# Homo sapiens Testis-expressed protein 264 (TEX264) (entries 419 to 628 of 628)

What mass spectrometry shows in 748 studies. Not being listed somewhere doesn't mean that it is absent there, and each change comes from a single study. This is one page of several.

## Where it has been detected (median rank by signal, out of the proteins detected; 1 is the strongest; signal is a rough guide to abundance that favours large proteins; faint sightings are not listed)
• EBC-1 cells | #4500 of 7100 (1 study)
• UT-7 cells | #4100 of 5900 (1 study)
• breast | #4100 of 5900 (1 study)
• TIG-3 cells | #4400 of 6700 (1 study)
• foreskin fibroblasts | #4600 of 7200 (1 study)
• articular chondrocytes | #4600 of 7200 (1 study)
• kidney cortex | #4300 of 6200 (1 study)
• LP-1 cells | #5000 of 8100 (1 study)
• metastatic pancreatic ductal adenocarcinoma tumor | #4600 of 7000 (1 study)
• iPSC-derived midbrain progenitor cells | #4500 of 6700 (1 study)
• medulloblastoma | #5000 of 8200 (1 study)
• medulloblastoma tumor | #5100 of 8300 (1 study)
• KYSE-270 cells | #5100 of 8300 (1 study)
• mammary xenograft tumor (Homo sapiens with Mus musculus) | #5200 of 8100 (1 study)
• KBM-7 cells | #5000 of 7500 (1 study)
• urothelial cells | #5100 of 7500 (1 study)
• Ewing sarcoma cells | #5100 of 7300 (1 study)
• MD55A3 cells | #5200 of 7700 (1 study)
• embryonic stem cells | #5700 of 9300 (2 studies, 5200 to 6200)
• Flp-In 293 cells | #5200 of 7700 (1 study)
• prefrontal cortex | #5600 of 8500 (1 study)
• lentoid bodies | #5700 of 8700 (1 study)
• trophectoderm-like cells | #5700 of 8600 (1 study)
• embryoid bodies | #6500 of 9500 (1 study)

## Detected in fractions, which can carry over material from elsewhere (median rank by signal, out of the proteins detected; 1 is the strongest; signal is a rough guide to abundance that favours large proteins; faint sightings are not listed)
• A549 cells, early endosomes (Homo sapiens with Influenza A virus) | #290 of 7400 (1 study)
• A549 cells, late endosomes (Homo sapiens with Influenza A virus) | #290 of 7200 (1 study)
• metastatic melanoma tissue, extracellular vesicles | #420 of 6000 (1 study)
• HEK293T cells, REEP5-positive ER membrane vesicles | #350 of 3700 (1 study)
• HEK293T cells, SEC61b-positive ER membrane vesicles | #240 of 1700 (1 study)
• P493-6 cells, membranes | #420 of 2700 (1 study)
• N/TERT keratinocytes, cell surface | #590 of 2800 (1 study)
• retinal pigment epithelium, mitochondria-enriched fraction | #770 of 4100 (1 study)
• adipocytes, mitochondria | #550 of 2000 (1 study)
• HEK293T cells, lysosomes | #630 of 2600 (1 study)
• SK-BR-3 cells, membranes | #670 of 2500 (1 study)
• IMR-90 cells, insoluble fraction | #1200 of 7300 (1 study)
• ARPE-19 cells, late endosomes | #680 of 2400 (1 study)
• blood plasma, extracellular vesicles | #720 of 2700 (2 studies, 670 to 760)
• IMR-5 cells, plasma membrane | #940 of 4500 (1 study)
• MDA-MB-231 cells, membranes | #930 of 4300 (1 study)
• SHEP21N cells, membranes | #870 of 3200 (1 study)
• glioblastoma cells, mitochondria-associated membranes | #1400 of 7500 (1 study)
• HEK293 cells, mitochondria | #1400 of 7000 (2 studies)
• NB-EBC1 cells, plasma membrane | #1500 of 5000 (1 study)
• HEK293T cells, microsomes | #1800 of 6400 (1 study)
• engineered vascular tissue, soluble extract | #2200 of 8100 (1 study)

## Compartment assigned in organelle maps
• endoplasmic reticulum | Flp-In 293 cells, HEK293 cells, THP-1 cells, iNeurons, CFBE41o- cells, A549 cells

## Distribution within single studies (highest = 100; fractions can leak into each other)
• HCC1937 cells 100, MDA-MB-231 cells 89, MDA-MB-453 cells 81, BT-549 cells 73, down to MDA-MB-468 cells 51
• hepatocytes 100, hepatic stellate cells 64, liver sinusoidal endothelial cells 50, Kupffer cells 19
• RKO cells 100, HT-29 cells 34, induced pluripotent stem cells 14
• MM1 cells 100, MV4-11 cells 95, HL-60 cells 90, OCI-AML3 cells 82, down to SET-2 cells 24
• SK-MEL-3 cells 100, SH-4 cells 75, SK-MEL-1 cells 38, RPMI-7951 cells 31, down to A375 cells 23
• SU.86.86 cells 100, COR-L24 cells 53, TT cells 51, KYSE-270 cells 33
• RPE1 cells 100, HEK293T cells 92, HCT116 cells 74, U2OS cells 56
• PLC/PRF/5 cells 100, HLE cells 93, HuH-1 cells 78, HLF cells 73, down to PH5CH hepatocytes 32
• SK-MEL-2 cells 100, SK-MEL-147 cells 77, LPS141 cells 72, NCI-H1975 cells 70, down to K562 cells 35
• PANC-1 cells 100, HPAC cells 66, AsPC-1 cells 51, Panc 10.05 cells 31, down to SW1990 cells 17
• PLC/PRF/5 cells 100, HLE cells 93, HuH-1 cells 79, HLF cells 72, down to PH5CH cells 32
• GIN31 cells membranes 100, GIN28 cells membranes 82, GIN8 cells membranes 55, astrocytes membranes 33
• fractions of HEK293T cells: REEP5-positive ER membrane vesicles 100, microsomes 15, whole 7
• fractions of HEK293T cells: SEC61b-positive ER membrane vesicles 100, microsomes 16, whole 8
• fractions of MDA-MB-231 cells: blebbisomes 100, motile vesicles 95, large extracellular vesicles 67, small extracellular vesicles 10

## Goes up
• human 1BR3-hTERT immortalized fibroblasts; 6 Gy irradiation (48 h) vs untreated, in PBRM1 knockout cells: 1.4× (n=2)
• human 22Rv1 prostate cancer cells; long-term zinc treatment vs untreated: 2.1× (n=3)
• human 22Rv1 prostate cancer cells vs human RWPE-1 benign prostate epithelial cells; 22Rv1 prostate cancer cells vs benign RWPE-1 cells, both in MEM: 2.6× (n=3)
• adrenal gland tissue from children; adrenocortical tumour vs normal adrenal tissue: 1.5× (n=32)
• human bone marrow-derived mesenchymal stromal cells expanded in culture; adipogenic differentiation (14 days) vs undifferentiated: 3× (n=5)
• 10-week cortical organoids differentiated from human induced pluripotent stem cells vs human induced pluripotent stem cells (UCLiOO017-A-1 line); cortical organoids (BrainPhys medium) vs undifferentiated iPSCs: 1.8× (n=3)
• cultured human cells (FamB set); Torin plus ATR inhibitor vs Torin alone: 1.8× (n=4)
• cultured human cells; STM METTL3 inhibitor vs DMSO: 1.6× (n=4)
• normal human dermal fibroblasts cultured in vitro; conversion into adipocyte-like cells vs non-converted fibroblasts: 2.3× (n=6)
• adipocytes differentiated in culture from stromal vascular fraction cells of human subcutaneous adipose tissue; rosiglitazone vs solvent control: 1.9× (n=7)
• embryoid bodies differentiated from human HS980 embryonic stem cells vs human HS980 embryonic stem cells; embryoid body differentiation vs undifferentiated stem cells: 1.3× (n=3)
• microdissected parenchymal regions of pancreas from pancreatic ductal adenocarcinoma patients; neoplastic parenchyma vs histologically healthy acinar parenchyma: 2.3× (n=9)
• human Hap1 cells; chloroquine vs untreated: 1.4× (n=2)
• human HEK293T cells; chronic heat stress 39 °C for 4 days vs 37 °C, Hsp90α knockout: 1.7× (n=3)
• lysosomes purified from human HEK293T cells; LYSET knockout vs wild type: 3.6× (n=3)
• CD34-positive hematopoietic stem cells from mobilized peripheral blood of healthy donors, expanded in vitro; 14 days on 2D polystyrene vs day 0: 1.6× (n=4)
• CD34-positive hematopoietic stem cells from mobilized peripheral blood of healthy donors, expanded in vitro; 14 days on 3D PDMS scaffolds vs day 0: 1.7× (n=4)
• human HFF-1 foreskin fibroblasts; HCMV infection (72 h) vs mock, in wild-type cells: 1.7× (n=4)
• human HFF-1 foreskin fibroblasts; HCMV infection (48 h) vs mock, in ZAP knockout cells: 1.6× (n=4)
• human HFF-1 foreskin fibroblasts; HCMV infection (72 h) vs mock, in ZAP knockout cells: 1.8× (n=4)
• human HMC3 microglial cells; narciclasine (24 h) vs DMSO: 1.8× (n=3)
• human HMC3 microglial cells; Torin2 (24 h) vs DMSO: 2.2× (n=3)
• proliferative early-passage human IMR90 lung fibroblasts; Inflachromene (5 days) vs untreated: 2× (n=3)
• induced hepatocytes differentiated from human iPSCs in culture vs human induced pluripotent stem cells; induced hepatocytes vs iPSCs, both control: 2.3× (n=5)
• H9 human embryonic stem cells differentiating into induced neurons by NGN2 induction; day 4 vs day 0 of neuronal differentiation: 1.3× (n=2)
• H9 human embryonic stem cells differentiating into induced neurons by NGN2 induction; day 6 vs day 0 of neuronal differentiation: 1.5× (n=2)
• H9 human embryonic stem cells differentiating into induced neurons by NGN2 induction; day 8 vs day 0 of neuronal differentiation: 1.8× (n=2)
• H9 human embryonic stem cells differentiating into induced neurons by NGN2 induction; day 10 vs day 0 of neuronal differentiation: 2.1× (n=2); this study has 3 more such comparisons
• human H9 embryonic stem cell-derived induced neurons at day 20 of differentiation; ATG12 knockout vs wild type: 1.7× (n=4)
• laser-microdissected inner epidermis (excluding stratum corneum) of human skin biopsies; lesional vs non-lesional skin of psoriasis patients: 1.7× (n=8)
• human induced pluripotent stem cells differentiated into keratinocytes in culture; day 17 of differentiation vs day 0: 2.2× (n=5)
• human KOLF2.1J iPSCs differentiated into neurons in culture; day 21 of neuronal differentiation vs undifferentiated iPSCs: 1.8× (n=5)
• human KOLF2.1J iPSCs differentiated into neurons in culture; day 28 of neuronal differentiation vs undifferentiated iPSCs: 1.7× (n=5)
• human Ff-I01 iPSCs differentiated into hepatocyte-like cells in 2D culture; day 4 of differentiation vs day 0 iPSCs: 2.2× (n=2)
• human Ff-I01 iPSCs differentiated into hepatocyte-like cells in 2D culture; day 7 of differentiation vs day 0 iPSCs: 3.4× (n=3)
• human Ff-I01 iPSCs differentiated into hepatocyte-like cells in 2D culture; day 9 of differentiation vs day 0 iPSCs: 2.3× (n=3)
• human Ff-I01 iPSCs differentiated into hepatocyte-like cells in 2D culture; day 11 of differentiation vs day 0 iPSCs: 2.6× (n=3); this study has 3 more such comparisons
• human K562 leukemia cells; CDS2 knockout vs control sgRNA: 1.6× (n=4)
• liver tissue from patients with hepatocellular carcinoma; hepatocellular carcinoma tumor vs adjacent non-tumor tissue: 1.7× (n=124)
• human LNCaP prostate cancer cells vs human RWPE-1 benign prostate epithelial cells; LNCaP prostate cancer cells vs benign RWPE-1 cells, both in MEM: 1.6× (n=3)
• monocyte-derived myeloid cells from healthy human blood donors vs monocytes from healthy human blood donors; M1 macrophages vs monocytes: 3.3× (n=3)
• monocyte-derived myeloid cells from healthy human blood donors vs monocytes from healthy human blood donors; M2 macrophages vs monocytes: 2.7× (n=3)
• human MCF7 breast cancer cells; STARD7 shRNA knockdown vs control shRNA: 1.5× (n=3)
• human MDA-MB-231 breast cancer cells vs human MCF-10A breast epithelial cells; MDA-MB-231 triple-negative breast cancer cells vs non-tumorigenic MCF-10A cells: 1.6× (n=9)
• hSYN1::dTomato-positive cells FACS-sorted from telencephalic organoids grown from human H9 dual reporter stem cells; day 120 vs day 40 in hSYN1::dTomato+ neurons: 1.5× (n=3)
• human OMM2.5 uveal melanoma cells expressing Cas9 with a doxycycline-inducible CDS2 sgRNA; doxycycline-induced CDS2 knockout vs DMSO vehicle: 1.6× (n=3)
• pancreatic cells differentiated in vitro from human embryonic stem cell line HUES8; day 59 duct-like organoids vs day 13 pancreatic progenitors: 1.4× (n=3)
• human PaTu-8902 pancreatic cancer cells; 500 nM brequinar (7 days) vs DMSO: 1.4× (n=3)
• human PC3 prostate cancer cells vs human RWPE-1 benign prostate epithelial cells; PC3 prostate cancer cells vs benign RWPE-1 cells, both in MEM: 2.6× (n=3)
• human RPE1 cells arrested in G1 with palbociclib; enlarged cells vs contact-inhibited cells, both in palbociclib for 6 days: 1.5× (n=3)
• in vitro differentiated human SGBS adipocytes; rosiglitazone vs DMSO (8 days): 1.5× (n=3)
• in vitro differentiated human SGBS adipocytes; 10 µM TBBPA vs DMSO (8 days): 1.6× (n=4)
• human SH-SY5Y neuroblastoma cells; retinoic acid in 10% FBS for 6 days vs undifferentiated: 2.2× (n=3)
• human SH-SY5Y neuroblastoma cells; retinoic acid then retinoic acid plus TPA in 10% FBS for 6 days vs undifferentiated: 2.4× (n=3)
• human SH-SY5Y neuroblastoma cells; differentiation for 10 days vs undifferentiated, wild type: 1.7× (n=3)
• human naive pluripotent stem cells differentiated in 2D culture toward trophectoderm; 2% DMSO vs N2B27 medium without DMSO: 1.7×
• human U251 glioblastoma cells; 10 µM ALGERNON (72 h) vs untreated: 1.9× (n=3)

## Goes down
• human 22Rv1 prostate cancer cells; PeS-9 (4 µM, 48 h) vs DMSO vehicle: 1.8× (n=3)
• human C3A hepatocellular carcinoma cells; 3D culture vs 2D culture: 1.6× (n=3)
• human Calu-3 cells; SARS-CoV-2 infection (24 h) vs mock: 1.3× (n=3)
• colon mucosa from surgical resections of humans; inflamed Crohn's disease vs non-IBD control: 1.6× (n=8)
• cultured human cells (FamC set); Torin plus CK2 inhibitor vs Torin alone: 1.4× (n=4)
• cultured human cells (FamB set); Torin vs DMSO: 1.8× (n=4)
• embryoid bodies differentiated from human hi12 iPSCs vs human hi12 induced pluripotent stem cells; embryoid bodies vs iPSCs: 1.5× (n=3)
• human HCT116 cells with auxin-inducible degron-tagged UPF1; auxin-induced UPF1 depletion (24 h) vs DMSO: 1.6× (n=4)
• human HEK293T cells; cysteine-free medium vs complete medium (24 h): 1.6× (n=4)
• human Hep3B hepatoma cells with endogenous PNPLA3 (HiBiT-tagged); PNPLA3-I148M vs wild-type PNPLA3: 1.4× (n=8)
• human Hep3B hepatoma cells with endogenous PNPLA3 (HiBiT-tagged); PNPLA3-I148M vs wild-type PNPLA3, both treated with oleic acid for 16 h: 1.3× (n=8)
• hepatic progenitor cells (day 9 of differentiation) derived from human embryonic stem cells; HNF4A DNA-binding domain deletion vs wild type, at day 9: 2.4× (n=4)
• immature hepatocytes (day 16 of differentiation) derived from human embryonic stem cells; HNF4A DNA-binding domain deletion vs wild type, at day 16: 1.7× (n=4)
• 3D spheroids of primary human hepatocytes; serum-free substitute vs fetal bovine serum at seeding, 1 week culture: quantified only in FBS week 1 (n=4)
• human HL-60 clone 15 cells; sodium butyrate (0.5 mM, 5 days) vs undifferentiated: 1.8× (n=4)
• human HL-60 clone 15 cells; sodium butyrate plus IL-5 (5 days) vs undifferentiated: 1.8× (n=4)
• human HT-29 colorectal adenocarcinoma cells; 25 µM mitragynine (24 h) vs DMSO vehicle: 2.2× (n=5)
• human HT-29 colorectal adenocarcinoma cells; 50 µM mitragynine (24 h) vs DMSO vehicle: 1.8× (n=5)
• human H9 embryonic stem cell-derived induced neurons at day 20 of differentiation; penta ER-phagy receptor knockout vs wild type: 8.4× (n=4)
• human induced pluripotent stem cells 201B7 vs human dermal fibroblasts HDF1388 in culture; iPSC 201B7 vs parental dermal fibroblasts: 2.9× (n=3)
• human induced pluripotent stem cells differentiated into keratinocytes in culture; passage 0 vs day 17 of differentiation: 1.8× (n=5)
• human JeKo-1 mantle cell lymphoma cells with CRISPR activation; RNF19B activation vs non-targeting control, both after CTL019 CAR-T cells: 1.9× (n=3)
• human K562 chronic myeloid leukemia cells and their imatinib-resistant derivative ImR; imatinib-resistant ImR vs parental K562, both drug-free: 1.4× (n=4)
• immortalized human KM155C25 skeletal muscle satellite cells; differentiation day 1 (24 h) vs proliferating myoblasts (day -1): 1.3× (n=3)
• human MDA-MB-435 cells; CPYPP (10 µM, 24 h) vs untreated: 1.9× (n=2)
• human MM1.S multiple myeloma cells; dexamethasone plus spironolactone 10 µM vs solvent control: 1.5× (n=4)
• human MOLM-14 acute myeloid leukemia cells; 100 nM crenolanib vs DMSO control: 1.8× (n=3)
• human MOLM-14 acute myeloid leukemia cells; crenolanib plus HPI-1 combination vs DMSO control: 1.4× (n=3)
• human NCI-H510 small cell lung cancer cells with doxycycline-inducible ONECUT2; ONECUT2 induction with doxycycline vs uninduced: 6.1× (n=4)
• human POE Ewing sarcoma cells with doxycycline-inducible EWSR1-FLI1 shRNA; doxycycline-induced EWSR1-FLI1 knockdown vs untreated: 2.4× (n=3)
• human SW1222 colorectal cancer cells; hypoxia vs normoxia, both at pH 6.4: 1.5× (n=3)
• human SW1222 colorectal cancer cells; acidic pH 6.4 vs pH 7.4, both in hypoxia: 1.6× (n=3)

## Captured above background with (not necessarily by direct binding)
• anti-FLAG pull-downs from human 293FT cells; FLAG-SPSB1 pull-down vs empty vector pull-down: 7.3× (n=4)
• neutravidin pull-downs of clicked probe-labeled proteins from human epithelial cancer cells; x-alk-IAA probe with UV vs DMSO vehicle: quantified only in x-alk-IAA UV (n=4)
• neutravidin pull-downs of clicked probe-labeled proteins from human epithelial cancer cells; x-alk-IAA probe with UV vs without UV: quantified only in x-alk-IAA UV (n=4)
• neutravidin pull-downs of clicked probe-labeled proteins from human epithelial cancer cells; x-alk-TA probe with UV vs without UV: 5.4× (n=4)
• NeutrAvidin pull-downs from human H1299 cells carrying doxycycline-inducible AXL-BirA*-FLAG; AXL-BirA* with doxycycline and biotin vs biotin only: quantified only in AXL BioID (n=3)
• Sec61b pull-downs from human HEK293 cells; wild-type Sec61b pull-down with ER stress-inducing drug vs control pull-down: quantified only in Sec61b WT + drug (n=2)
• BirA*-FLAG bait BioID streptavidin pull-downs from human Flp-In T-REx 293 cells; Kir2.1 Δ314-315 mutant BioID vs transmembrane control BioID: 3.4× (n=3)
• streptavidin pull-downs of biotinylated proteins from human HEK293 cells; TurboID-CFTR WT pull-down vs non-transfected cells: 11× (n=4)
• antibody-guided proximity-labeling pull-downs from human HEK293T cells; anti-SSBP1 antibody vs control IgG: quantified only in SSBP1 antibody (n=3)
• anti-HA pull-downs from human HEK293T cells; HA-GABARAP-L2 WT pull-down vs HA-only control: quantified only in GABARAP-L2 WT (n=3)
• anti-FLAG pull-downs from human HEK293T cells; FLAG-GABARAPL1 pull-down vs control: quantified only in GABARAPL1 WT (n=2)
• human 293T cells expressing APEX2 alone or APEX2-tagged ER exit site components; APEX2-SEC12 vs APEX2 alone, in TECPR2 mutant cells: quantified only in MUT SEC12 (n=4)
• anti-FLAG pull-downs from human HEK293T cells co-expressing PLD3 and FICD; PLD3-FLAG pull-down vs untagged PLD3 control: 26× (n=3)
• anti-FLAG pull-downs from human HEK293T cells co-expressing FICD and PLD3; FICD-FLAG pull-down vs untagged FICD control: 5.1× (n=3)
• streptavidin pull-downs from ER membrane fractions of human HEK293T cells treated with oleic acid; TurboID-TMEM120A vs TurboID-NES: 13× (n=3)
• streptavidin pull-downs of biotinylated proteins from human HMC-1.2 mast cell leukemia cells expressing IRE1α-TurboID vs streptavidin pull-downs of biotinylated proteins from human HMC-1.2 mast cell leukemia cells expressing V5-TurboID; IRE1α-TurboID vs V5-TurboID control, both with DMSO: 36× (n=3)
• streptavidin pull-downs of biotinylated proteins from human HMC-1.2 mast cell leukemia cells expressing IRE1α-TurboID vs streptavidin pull-downs of biotinylated proteins from human HMC-1.2 mast cell leukemia cells expressing V5-TurboID; IRE1α-TurboID vs V5-TurboID control, both with tunicamycin: 15× (n=3)
• streptavidin pull-downs of biotinylated proteins from human HMC-1.2 mast cell leukemia cells expressing IRE1β-TurboID vs streptavidin pull-downs of biotinylated proteins from human HMC-1.2 mast cell leukemia cells expressing V5-TurboID; IRE1β-TurboID vs V5-TurboID control, both with DMSO: 20× (n=3)
• streptavidin pull-downs of biotinylated proteins from human HMC-1.2 mast cell leukemia cells expressing IRE1β-TurboID vs streptavidin pull-downs of biotinylated proteins from human HMC-1.2 mast cell leukemia cells expressing V5-TurboID; IRE1β-TurboID vs V5-TurboID control, both with tunicamycin: 7.2× (n=3)
• RNA-binding protein pull-downs from human Jurkat T cells co-incubated with EVs from RBE cells; EV RNA-tagged pull-down vs control, 5 h co-incubation: quantified only in EV RNA 5 h (n=3)
• streptavidin pull-downs of miniTurbo proximity labelling in human KBM7 cells; APH1A-miniTurbo pull-down vs GFP-miniTurbo, both DMSO: 4.7× (n=3)
• anti-GFP pull-downs from human MCF-7 cells expressing doxycycline-induced GFP-tagged proteins; GFP-GABARAP pull-down vs GFP-3xFLAG alone: quantified only in GABARAP (n=4)
• anti-GFP pull-downs from human MCF-7 cells expressing doxycycline-induced GFP-tagged proteins; GFP-LC3B pull-down vs GFP-3xFLAG alone: quantified only in LC3B (n=4)
• anti-FLAG pull-downs from human MDA-MB-231 cells; Flag-UBL3 pull-down vs Flag empty vector: quantified only in Flag-UBL3 (n=3)
• streptavidin pull-downs of biotinylated proteins from human MRC-5/hTERT lung fibroblasts expressing TurboID fusions; IFNAR1-TurboID vs Lyn11-GFP-TurboID, both with IFN-α2 for 20 min: quantified only in IFNAR1 20 min (n=3)
• streptavidin pull-downs of biotinylated proteins from human MRC-5/hTERT lung fibroblasts expressing TurboID fusions; IFNAR1-TurboID vs Lyn11-GFP-TurboID, both with IFN-α2 for 60 min: quantified only in IFNAR1 60 min (n=3)
• streptavidin pull-downs from human RCC4 clear cell renal carcinoma cells expressing TurboID fusions; HILPDA-TurboID pull-down vs NES-TurboID pull-down: quantified only in HILPDA bait (n=2)
• biotin-azide Neutravidin pull-downs of photo-crosslinked probe-labelled proteins from human SJSA-1 cells; OB-b3 probe (1 µM) vs null probe (20 µM): quantified only in OB-b3 probe (n=4)
• biotin-azide Neutravidin pull-downs of photo-crosslinked probe-labelled proteins from human SJSA-1 cells; OP-1 probe (10 µM) vs null probe (20 µM): quantified only in OP-1 probe (n=4)
• biotin-azide Neutravidin pull-downs of photo-crosslinked probe-labelled proteins from human SJSA-1 cells; PP-2 probe (5 µM) vs null probe (20 µM): quantified only in PP-2 probe (n=4)
• biotin-neutravidin enrichments of photo-crosslinked, clicked proteins from human SJSA-1 osteosarcoma cells; probe PP-2 vs parent compound without probe: quantified only in probe (n=4)
• BioID proximity-labelled proteins from human T-REx HEK293 cells; NS2A BioID vs negative control: 13× (n=3)
• BioID proximity-labelled proteins from human T-REx HEK293 cells; NS4A BioID vs negative control: 25× (n=4)
• BioID proximity-labelled proteins from human T-REx HEK293 cells; NS4B BioID vs negative control: 14× (n=4)

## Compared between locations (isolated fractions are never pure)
• Homo sapiens CD4+ T cells; membrane/organelle fraction vs cytosol, resting cells: 3.9× higher (n=3)
• cortical brain tissue of healthy adult humans; isolated cerebral vessels vs bulk cortical tissue: 3.1× higher (n=4)
• Homo sapiens hCMEC/D3 cells; plasma membrane vs crude membrane in hCMEC/D3 cells: 1.5× lower (n=3)
• Homo sapiens HEK293F cells; nuclear fraction vs cytoplasmic fraction: 2.3× lower (n=4)
• human HEK293T cells expressing cleavable epitope-tagged REEP5; microsomes vs cell lysate: 2.1× higher (n=3)
• human HEK293T cells expressing cleavable epitope-tagged SEC61b; microsomes vs cell lysate: 1.9× higher (n=3)
• Homo sapiens; HepG2 cells vs PH5CH hepatocytes: 1.5× higher (n=3)
• Homo sapiens; HLE cells vs PH5CH hepatocytes: 2.7× higher (n=3)
• sorted cells of the IDH1-mutant astrocytoma-derived line LGG275 after growth factor withdrawal; CD44-negative GLAST-negative oligodendrocyte-like cells vs CD44-positive GLAST-positive astrocyte-like cells: 1.5× lower (n=3)
• extracellular vesicles from human MDA-MB-231 breast cancer cells; MoVes vs small EVs: 9.8× higher (n=3)
• Homo sapiens; PC3 vs 22RV1 cells, both vehicle controls in full medium: 3.4× lower (n=2)
• Homo sapiens; RKO cells vs iPSCs: 7× higher (n=3)
• Homo sapiens; fibroblast-like synoviocytes vs mesenchymal stromal cells: 2.3× lower (n=5)

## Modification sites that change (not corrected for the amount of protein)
• K160 ubiquitination (GlyGly-Lys) (Q9Y6I9): human A549-ACE2 cells; SARS-CoV-2 infection (24 h) vs mock: 2.5× higher (n=4)
• S239 phosphorylation (Q9Y6I9): human DLD-1 cells; 10% serum (10 min) vs untreated: 1.7× higher (n=4)
• S244 phosphorylation (Q9Y6I9): human BL-2 Burkitt lymphoma cells; 30 min anti-IgM stimulation vs unstimulated, both with DMSO solvent: 2.6× higher (n=2)
• S244 phosphorylation (Q9Y6I9): human BT-474 cells; 10% serum (10 min) vs untreated: 1.7× higher (n=4)
• S244 phosphorylation (Q9Y6I9): human cardiac myocytes (HCM) in culture; 10% serum (10 min) vs untreated: 4× higher (n=4)
• S244 phosphorylation (Q9Y6I9): human D425 medulloblastoma cells; bFGF (50 ng/ml, 5 min) vs PBS, both with Prostetin pretreatment: 1.3× higher (n=3)
• S244 phosphorylation (Q9Y6I9): human DLD-1 cells; 10% serum (10 min) vs untreated: 2.1× higher (n=4)
• S244 phosphorylation (Q9Y6I9): human HaCaT cells; 10% serum (10 min) vs untreated: 1.7× higher (n=4)
• S244 phosphorylation (Q9Y6I9): human ML-1 cells; 10% serum (10 min) vs untreated: 2.3× higher (n=4)
• S244 phosphorylation (Q9Y6I9): human PANC-1 pancreatic carcinoma cells; vvDD-IL2 vaccinia virus infection vs mock: 1.9× higher (n=4)
• S244 phosphorylation (Q9Y6I9): human SW-480 colorectal adenocarcinoma cells; LB-100 (4 µM, 12 h) vs untreated: 1.5× lower (n=4)
• S248 phosphorylation (Q9Y6I9): washed blood platelets from healthy adult volunteers; CRP-XL (10 µg/ml, 5 min) vs resting: 2.2× higher (n=5)